Title: TBC1 domain family member 15 (TBC1D15), Homo sapiens (entries 1 to 272 of 817)

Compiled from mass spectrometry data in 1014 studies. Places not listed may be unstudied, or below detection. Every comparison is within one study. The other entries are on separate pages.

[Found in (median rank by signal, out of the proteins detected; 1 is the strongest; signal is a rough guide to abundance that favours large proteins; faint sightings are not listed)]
• CD34+ bone marrow cells  rank 82 of 4100 (1 study)
• blastocyst  rank 180 of 5800 (1 study)
• cytotrophoblast progenitor cells  rank 140 of 2900 (1 study)
• interventricular septum  rank 260 of 5400 (1 study)
• germinal vesicle oocytes  rank 340 of 6000 (1 study)
• glioblastoma tumor  rank 270 of 3100 (1 study)
• MUTZ-3 cells  rank 360 of 4200 (1 study)
• 2-cell embryo  rank 520 of 6100 (1 study)
• lymphoma cell lines  rank 780 of 9100 (1 study)
• T-REx-293 cells  rank 820 of 7100 (2 studies, 220 to 1400)
• cervical squamous cell carcinoma cells  rank 790 of 6300 (1 study)
• mammary xenograft tumor (Homo sapiens with Mus musculus)  rank 920 of 8100 (1 study)
• renal proximal tubular epithelial cells (Homo sapiens with BK polyomavirus)  rank 890 of 7500 (1 study)
• SaOS-2 cells  rank 860 of 7000 (1 study)
• renal proximal tubular epithelial cells  rank 940 of 7500 (1 study)
• fibroblasts  rank 930 of 6800 (5 studies, 890 to 3400)
• osteoblasts  rank 960 of 7100 (1 study)
• mesangial cells  rank 950 of 6800 (1 study)
• MDA-MB-231-LM2 cells  rank 870 of 5600 (1 study)
• LM2 cells  rank 1000 of 7400 (1 study)
• fibroblasts (Homo sapiens with Human betaherpesvirus 5)  rank 990 of 6900 (1 study)
• Ewing sarcoma xenograft tumors (Homo sapiens with Mus musculus)  rank 900 of 5600 (1 study)
• testis  rank 920 of 5700 (1 study)
• SK-MEL-2 cells  rank 1000 of 6600 (1 study)
• THP-1 macrophages (Homo sapiens with Vaccinia virus)  rank 1000 of 7200 (1 study)
• NCI-H660 cells  rank 1200 of 9500 (1 study)
• Ewing sarcoma cells  rank 1100 of 7300 (1 study)
• iPSC-derived neuronal cells  rank 1200 of 7600 (1 study)
• MCF7 and T47D cells  rank 1200 of 7400 (1 study)
• NCI-H929 cells  rank 1300 of 8500 (1 study)
• SK-MEL-147 cells  rank 1300 of 8000 (1 study)
• synovial membrane  rank 1200 of 7000 (1 study)
• exocrine pancreas  rank 1100 of 5800 (2 studies, 460 to 1800)
• SK-BR-3 cells  rank 1100 of 5700 (2 studies, 740 to 1500)
• pleura  rank 1100 of 5500 (1 study)
• LS180 cells  rank 1600 of 11000 (1 study)
• 1321N1 cells  rank 1600 of 11000 (1 study)
• placenta barrier model  rank 1300 of 7000 (1 study)
• SNU-387 cells  rank 1200 of 6300 (2 studies, 560 to 1900)
• BT-549 cells  rank 1200 of 5900 (4 studies, 700 to 2200)
• GAMG cells  rank 1300 of 7000 (2 studies, 1000 to 1600)
• KM12SM cells  rank 1300 of 6700 (1 study)
• osteosarcoma cells  rank 1300 of 7100 (1 study)
• A673 cells  rank 1200 of 5900 (2 studies, 1100 to 1400)
• D283 Med cells  rank 1600 of 9600 (1 study)
• GP2d cells  rank 1300 of 6200 (1 study)
• giant cell tumor of bone cells  rank 1400 of 7000 (1 study)
• prostate tumor orthograft (Homo sapiens with Mus musculus)  rank 880 of 3000 (1 study)
• CaOV3 cells  rank 1100 of 5000 (1 study)
• KM12C cells  rank 1300 of 6800 (1 study)
• GSC456 glioblastoma stem cells  rank 1400 of 7000 (1 study)
• CHP-212 cells  rank 720 of 1900 (1 study)
• 1BR3-hTERT cells  rank 1400 of 7400 (1 study)
• ML-2 cells  rank 1300 of 5800 (1 study)
• A549 cells (Homo sapiens with Simian adenovirus Y25 with Severe acute respiratory syndrome coronavirus 2)  rank 1300 of 6400 (1 study)
• OCI-Ly1 cells  rank 1500 of 7900 (1 study)
• MKN45 cells  rank 820 of 2400 (1 study)
• Panc 10.05 cells  rank 1200 of 5500 (1 study)
• QBI-293 cells  rank 1400 of 7000 (1 study)
• urothelial cells  rank 1500 of 7500 (1 study)
• EA.hy926 cells  rank 1500 of 7900 (2 studies, 1100 to 1900)
• primary hepatocytes  rank 1200 of 5400 (2 studies, 710 to 1800)
• PSN1 cells  rank 1600 of 8900 (1 study)
• EBC-1 cells  rank 1400 of 7100 (1 study)
• SNU-C5 cells (Homo sapiens with Escherichia coli)  rank 1600 of 9100 (1 study)
• tonsil  rank 1200 of 5000 (1 study)
• bone marrow mesenchymal stem cells  rank 1300 of 5500 (2 studies, 910 to 1600)
• pancreas  rank 1200 of 4500 (5 studies, 410 to 2500)
• colon goblet cells  rank 1400 of 6800 (1 study)
• A549-hACE2 cells (Homo sapiens with Severe acute respiratory syndrome coronavirus 2)  rank 1400 of 6700 (1 study)
• COR-L24 cells  rank 1600 of 8500 (1 study)
• 293T cells (Homo sapiens with Severe acute respiratory syndrome coronavirus 2)  rank 1500 of 7600 (1 study)
• MKL-1 cells (Homo sapiens with Merkel cell polyomavirus)  rank 1100 of 3900 (1 study)
• A549-hACE2 cells  rank 1400 of 6700 (1 study)
• stem cell-derived cerebral organoids  rank 1300 of 5600 (1 study)
• CD4+ T cells  rank 1600 of 7700 (3 studies, 1500 to 3100)
• CD4+CCR6+ T cells  rank 1300 of 5000 (1 study)
• fibroblasts (Homo sapiens with human cytomegalovirus)  rank 1500 of 6600 (1 study)
• bronchoalveolar lavage fluid  rank 1200 of 4600 (1 study)
• SNU-C5 cells  rank 1600 of 8000 (1 study)
• SK-MEL-28 cells  rank 1900 of 11000 (1 study)
• HEK293A cells  rank 1200 of 4400 (1 study)
• prefrontal cortex  rank 1700 of 8500 (1 study)
• SKOV3-IP1 cells  rank 1400 of 6300 (1 study)
• A375R cells  rank 1400 of 5600 (1 study)
• peripheral blood AML blasts  rank 1400 of 5500 (1 study)
• TEX cells  rank 1500 of 6800 (1 study)
• AML blasts  rank 1400 of 5800 (2 studies, 820 to 2000)
• T2 cells  rank 1300 of 4700 (1 study)
• Flp-In 293 cells  rank 1600 of 7700 (1 study)
• iPSC-derived astrocytes (Homo sapiens with JC polyomavirus)  rank 1600 of 7600 (1 study)
• KBM-7 cells  rank 1600 of 7500 (1 study)
• VCaP cells  rank 1500 of 6300 (2 studies, 1100 to 1900)
• iPSC-derived retinal pigment epithelium  rank 1600 of 7600 (1 study)
• urothelial cells (Homo sapiens with BK polyomavirus)  rank 1600 of 7500 (1 study)
• iPSC-derived microglia  rank 1300 of 4800 (4 studies, 1200 to 1700)
• EOL-1 cells  rank 1400 of 5900 (1 study)
• naive T cells  rank 1400 of 5400 (1 study)
• T-ALL cells  rank 1300 of 4800 (2 studies, 1200 to 1400)
• HPAC cells  rank 1500 of 6100 (1 study)
• hTERT RPE-1 cells  rank 1600 of 7100 (3 studies, 1600 to 2200)
• brain endothelial cells  rank 1800 of 8500 (1 study)
• prostate cancer organoids  rank 1600 of 7100 (1 study)
• SNU-423 cells  rank 1600 of 6600 (1 study)
• Merkel cell carcinoma xenograft tumor (Homo sapiens with Mus musculus)  rank 2000 of 11000 (1 study)
• HEL cells  rank 1400 of 5500 (1 study)
• transplanted colon organoids  rank 1300 of 4700 (1 study)
• HFFF-TERT fibroblasts (Homo sapiens with Human betaherpesvirus 5)  rank 1600 of 7000 (2 studies, 1300 to 2000)
• MV4-11 cells  rank 1600 of 6700 (5 studies, 1300 to 2000)
• induced pluripotent stem cells  rank 1700 of 7200 (19 studies, middle half 1500 to 2000)
• NT2-D1 cells  rank 1400 of 4800 (1 study)
• liver endothelial cells  rank 1800 of 8400 (1 study)
• embryonic stem cells  rank 1700 of 7200 (5 studies, 1400 to 2900)
• fibroblasts (Homo sapiens with Murine respirovirus)  rank 1700 of 7300 (1 study)
• CA1 region of hippocampus  rank 1500 of 5300 (1 study)
• 22Rv1 cells  rank 1500 of 5600 (6 studies, 1200 to 2100)
• HFFF2 cells (Homo sapiens with Human betaherpesvirus 5)  rank 1700 of 6800 (1 study)
• bone marrow reticulocytes  rank 850 of 1700 (1 study)
• BT-474 cells  rank 1600 of 5800 (4 studies, 800 to 2300)
• cancer-associated fibroblasts  rank 1700 of 6700 (2 studies, 950 to 2400)
• embryoid bodies  rank 1700 of 7200 (1 study)
• NALM-6 cells  rank 1800 of 8100 (1 study)
• LUHMES cells  rank 1400 of 4700 (2 studies, 1300 to 1500)
• Flp-In T-REx 293 cells  rank 1900 of 8300 (1 study)
• KG-1a cells  rank 1600 of 6000 (1 study)
• hepatocyte spheroids  rank 1200 of 3400 (2 studies, 890 to 1500)
• TIG-3 cells  rank 1700 of 6700 (1 study)
• LS1034 cells  rank 1800 of 7900 (1 study)
• NCI-H1568 cells  rank 1800 of 7200 (1 study)
• gingival fibroblasts (Homo sapiens with Human alphaherpesvirus 1)  rank 1500 of 5200 (1 study)
• RKO cells  rank 1600 of 5900 (7 studies, 600 to 2200)
• lentoid bodies  rank 1900 of 8700 (1 study)
• glioblastoma cells  rank 1700 of 6800 (4 studies, 1300 to 2200)
• cancer cell lines  rank 1700 of 6900 (2 studies, 1000 to 2400)
• MOLT-4 cells  rank 1600 of 5600 (2 studies, 1400 to 1700)
• memory T cells  rank 1600 of 5500 (1 study)
• NCI-H1975 cells  rank 1900 of 7900 (1 study)
• HFFF-TERT fibroblasts (Homo sapiens with human cytomegalovirus)  rank 1600 of 5800 (1 study)
• HCCLM3 cells  rank 1700 of 5800 (1 study)
• Huh7 cells  rank 1900 of 7400 (9 studies, middle half 1600 to 2200)
• platelets  rank 1300 of 3500 (5 studies, 1100 to 1400)
• Jurkat cells  rank 1700 of 6300 (16 studies, middle half 1500 to 2000)
• RC-K8 cells  rank 1900 of 7800 (1 study)
• SW1710 cells  rank 1100 of 2500 (1 study)
• foreskin fibroblasts  rank 1600 of 5100 (2 studies, 1200 to 1900)
• UT-7 cells  rank 1700 of 5900 (1 study)
• blood platelets  rank 1100 of 2600 (4 studies, 720 to 1300)
• macrophages  rank 1300 of 3600 (2 studies, 340 to 2300)
• CD34+ hematopoietic stem/progenitor cells  rank 1800 of 7000 (1 study)
• anterior lens capsule  rank 1600 of 5500 (1 study)
• MNT-1 cells  rank 1700 of 5800 (2 studies, 1500 to 1800)
• HFFF-TERT fibroblasts  rank 1800 of 6900 (2 studies, 1700 to 1900)
• H460 cells  rank 1800 of 6500 (1 study)
• HEK293 Flp-In cells  rank 2000 of 8400 (1 study)
• HFFF2 cells  rank 1800 of 6700 (1 study)
• U1 cells (Homo sapiens with Human immunodeficiency virus 1)  rank 1800 of 6400 (1 study)
• Kasumi-1 cells  rank 1500 of 4500 (3 studies, 1400 to 1700)
• lung endothelial cells  rank 2100 of 8500 (1 study)
• 293T cells  rank 1600 of 5400 (2 studies, 1500 to 1800)
• BLM cells  rank 2000 of 7700 (1 study)
• SUM159PT cells  rank 1700 of 5600 (5 studies, 1100 to 2800)
• SW1463 cells  rank 2100 of 8600 (1 study)
• BJ-5ta cells  rank 1800 of 6400 (1 study)
• kidney endothelial cells  rank 2100 of 8500 (1 study)
• NB4 cells  rank 1700 of 6000 (1 study)
• articular chondrocytes  rank 1900 of 7200 (1 study)
• peripheral blood leukemia cells  rank 1700 of 5600 (3 studies, 1200 to 1900)
• kidney tubular epithelial cells  rank 2200 of 9200 (1 study)
• JJN-3 cells  rank 2100 of 8400 (1 study)
• blood  rank 1300 of 3400 (1 study)
• differentiated neural progenitor cells  rank 1800 of 5900 (1 study)
• HFFF-TERT fibroblasts (Homo sapiens with Vaccinia virus)  rank 1900 of 6900 (2 studies, 1800 to 2000)
• prostate cancer cells  rank 1900 of 7100 (3 studies, 1200 to 4500)
• T47D cells  rank 1500 of 4300 (8 studies, middle half 1200 to 2000)
• LX-2 cells  rank 2000 of 7300 (2 studies, 1900 to 2000)
• cardiac endothelial cells  rank 2100 of 8400 (1 study)
• iPSC-derived dopaminergic neurons  rank 2200 of 8800 (1 study)
• adipocytes  rank 1400 of 3700 (2 studies, 1200 to 1700)
• OVSAHO cells  rank 1600 of 5000 (1 study)
• H9 embryonic stem cells  rank 1600 of 4600 (1 study)
• Burkitt lymphoma tumor  rank 1600 of 4900 (1 study)
• HFE145 cells  rank 1100 of 2400 (1 study)
• LNCaP cells  rank 1800 of 6300 (5 studies, 1100 to 2100)
• HEK293 cells  rank 1800 of 6100 (43 studies, middle half 1400 to 2200)
• iPS cells  rank 1400 of 3800 (4 studies, 1400 to 2500)
• OCI-AML2 cells  rank 1700 of 5200 (2 studies, 1500 to 1900)
• U937 cells  rank 1800 of 5800 (5 studies, 1500 to 2300)
• RD cells  rank 2100 of 7700 (2 studies, 1800 to 2300)
• SiHa cells (Homo sapiens with Human papillomavirus type 16)  rank 1500 of 3900 (1 study)
• peripheral blood mononuclear cells  rank 1800 of 6100 (4 studies, 1500 to 3200)
• H441 cells  rank 2100 of 7700 (2 studies, 1800 to 2400)
• H1299 cells  rank 2000 of 7300 (3 studies, 1600 to 2300)
• colon organoids  rank 1700 of 5400 (2 studies, 1600 to 1800)
• AsPC-1 cells  rank 1700 of 5300 (2 studies, 1600 to 1800)
• A2780 cells  rank 2000 of 7300 (3 studies, 1500 to 3100)
• Huh7 cells (Homo sapiens with MERS coronavirus)  rank 2000 of 6900 (1 study)
• Hs 578T cells  rank 1800 of 5600 (2 studies, 960 to 2600)
• SET-2 cells  rank 1800 of 5900 (1 study)
• sperm  rank 1700 of 5000 (4 studies, 700 to 2500)
• WM239A cells  rank 2000 of 7200 (1 study)
• iPSC-derived cardioids  rank 1600 of 4600 (1 study)
• ES-2 cells  rank 1700 of 4800 (1 study)
• MFM223 and MDA-MB-231 cells  rank 2000 of 6900 (1 study)
• adrenal gland  rank 2000 of 6900 (2 studies, 1600 to 2400)
• UPMM2 cells  rank 1300 of 3000 (1 study)
• colorectal adenoma  rank 1900 of 6300 (2 studies, 1600 to 2200)
• Calu-3 cells (Homo sapiens with Severe acute respiratory syndrome coronavirus 2)  rank 2100 of 7400 (4 studies, 1300 to 2400)
• neural stem cells  rank 2200 of 8400 (2 studies, 1800 to 2700)
• CD4+ CAR-T cells  rank 1800 of 5100 (1 study)
• UPMM3 cells  rank 1400 of 3200 (1 study)
• Hep3B2.1-7 cells  rank 2000 of 6600 (1 study)
• HT-1080 cells  rank 1700 of 5000 (5 studies, 1100 to 2200)
• MRC-5 cells (Homo sapiens with Simian adenovirus Y25 with Severe acute respiratory syndrome coronavirus 2)  rank 1900 of 5900 (1 study)
• head and neck squamous cell carcinoma tumor  rank 2400 of 9200 (1 study)
• endothelial cells  rank 1600 of 4300 (1 study)
• PNT1A cells  rank 1800 of 5300 (1 study)
• cortical organoids  rank 1700 of 4900 (4 studies, 1600 to 3000)
• iPSC-derived neural cells  rank 2300 of 8300 (1 study)
• H1792 cells  rank 1300 of 2900 (1 study)
• SQ20B cells  rank 1400 of 3200 (1 study)
• KG-1 cells  rank 1900 of 6000 (1 study)
• HK-2 cells (Homo sapiens with Severe acute respiratory syndrome coronavirus 2)  rank 1700 of 4300 (1 study)
• MDA-MB-468 cells  rank 2100 of 6700 (3 studies, 960 to 2200)
• HCT-15 cells  rank 1800 of 5400 (1 study)
• RPMI-8226 cells  rank 2000 of 6200 (2 studies, 1600 to 2400)
• hippocampus  rank 1600 of 4200 (3 studies, 1300 to 2700)
• PLB-985 cells  rank 1900 of 5900 (1 study)
• Huh7 cells (Homo sapiens with Severe acute respiratory syndrome coronavirus 2)  rank 1900 of 5900 (2 studies, 1600 to 2300)
• cultured cancer cells  rank 2300 of 8300 (1 study)
• telencephalic organoids  rank 1900 of 5900 (1 study)
• A375 cells  rank 2000 of 6000 (13 studies, middle half 1600 to 2100)
• ACHN cells  rank 1500 of 3400 (1 study)
• aortic endothelial cells  rank 2000 of 6100 (2 studies, 1700 to 2300)
• skeletal muscle myotubes  rank 1500 of 3400 (2 studies, 1100 to 2000)
• Huh7 cells (Homo sapiens with SARS coronavirus)  rank 2100 of 6500 (1 study)
• OCI-AML5 cells  rank 2000 of 5900 (1 study)
• A-498 cells  rank 2200 of 7400 (1 study)
• brain microvascular endothelial cells  rank 1800 of 4900 (5 studies, 1500 to 2500)
• PL-21 cells  rank 2000 of 5700 (1 study)
• bone marrow plasma cells  rank 1800 of 4900 (2 studies, 1400 to 2200)
• pancreatic cancer cells  rank 2200 of 7000 (2 studies, 1900 to 2500)
• metastatic pancreatic ductal adenocarcinoma tumor  rank 2200 of 7000 (1 study)
• CD8+ CAR-T cells  rank 2100 of 6400 (1 study)
• K562 cells  rank 2100 of 6200 (20 studies, middle half 1700 to 2400)
• limbal epithelial stem cells  rank 1700 of 4100 (1 study)
• dermal fibroblasts  rank 2000 of 5700 (8 studies, middle half 1100 to 2500)
• A549-ACE2 cells (Homo sapiens with Severe acute respiratory syndrome-related coronavirus)  rank 2000 of 5700 (1 study)
• colon mucosa  rank 1800 of 4600 (2 studies)
• ARPE-19 cells  rank 2100 of 6600 (2 studies, 2100 to 2200)
• induced regulatory T cells  rank 1600 of 3500 (1 study)
• UM-UC-3 cells  rank 1700 of 4100 (2 studies, 1500 to 1900)
• pluripotent stem cells  rank 2000 of 5600 (1 study)
• leukemic stem/progenitor cells  rank 2300 of 7800 (1 study)
• cerebral organoids  rank 2100 of 6100 (6 studies, 1600 to 2300)
• colorectal cancer organoids  rank 2100 of 6300 (2 studies, 1700 to 2500)
• HEL92.1.7 cells  rank 2000 of 5800 (1 study)
• brain  rank 1900 of 5100 (3 studies, 1600 to 2400)
• KMS-34 cells  rank 1800 of 4700 (1 study)
• kidney tubulointerstitium  rank 2200 of 6800 (1 study)
• OVCAR-8 cells  rank 2100 of 6300 (2 studies, 1700 to 2500)
• blood outgrowth endothelial cells  rank 2400 of 8300 (1 study)
• cholangiocytes  rank 2300 of 7500 (1 study)
• MOLM-13 cells  rank 2000 of 5800 (3 studies, 1800 to 2600)
• HT-29 cells  rank 2300 of 7500 (5 studies, 1200 to 2400)
• OCI-AML3 cells  rank 1900 of 5200 (2 studies, 1700 to 2100)
• SIG-M5 cells  rank 2000 of 5800 (1 study)
• midbrain organoids  rank 2100 of 6300 (1 study)
• iPSC-derived cardiomyocyte differentiation culture  rank 1800 of 4400 (1 study)
• glioma stem cells  rank 2500 of 8500 (2 studies, 2400 to 2600)
• Panc-1 cells  rank 2200 of 6600 (5 studies, 2100 to 3400)
• SK-OV-3 cells  rank 1800 of 4400 (4 studies, 1500 to 2000)
• IMR-90 cells  rank 2300 of 7500 (1 study)